# Dual-specificity RNA pseudouridine synthase RluF (rluF), Escherichia coli

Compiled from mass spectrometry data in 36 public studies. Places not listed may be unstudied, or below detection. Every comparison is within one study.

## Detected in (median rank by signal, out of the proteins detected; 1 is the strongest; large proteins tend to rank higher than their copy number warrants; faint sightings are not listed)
- cultured cells (Escherichia coli with Escherichia virus T7): #580 of 2700 (1 study)
- cultured cells: #1100 of 2100 (30 studies, middle half 890 to 1300)
- biofilm: #1500 of 2400 (1 study)
- cultured cells (Escherichia coli with Escherichia phage hildybeyeler): #1500 of 2400 (1 study)

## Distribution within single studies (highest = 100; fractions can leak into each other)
- fractions of cultured cells: membrane vesicles, gradient fraction 2 100, membrane vesicles 58, membrane vesicles, gradient fraction 10 56, membrane vesicles, gradient fraction 11 55, down to membrane vesicles, gradient fraction 4 35

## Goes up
- aerobic vs anaerobic growth, wild type [uropathogenic Escherichia coli CFT073 cells grown in MOPS glucose minimal medium]: 1.6x (n=3)
- 90 min outgrowth vs stationary phase (0 min) [Escherichia coli K-12 cells growing in LB]: 4.8x (n=2)
- 5x rnpA49 amplification vs rnpA49 parent, both at 30 C [Escherichia coli K-12 MG1655 cultures]: 1.3x (n=2)

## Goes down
- valine added vs no addition, editing-deficient IleRS with clpB deletion [Escherichia coli K-12 cells]: 1.5x (n=4)
- norvaline added vs no addition, editing-deficient IleRS with clpB deletion [Escherichia coli K-12 cells]: 1.7x (n=4)
- valine added vs no addition, editing-deficient IleRS [Escherichia coli K-12 cells]: 1.6x (n=4)
- RNase digestion vs no RNase [OOPS interphase (protein-RNA adducts) from UV-cross-linked Escherichia coli cells]: 3.1x (n=4)
- Resc4 expression vs natural metC expression [soluble fraction of E. coli delta metC cells grown in minimal medium to stationary phase]: 2.3x (n=3)

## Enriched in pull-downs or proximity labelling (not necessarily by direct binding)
- Resc4 pull-down vs column without bait [soluble lysate of Escherichia coli on Ni-NTA columns]: 4.4x (n=2)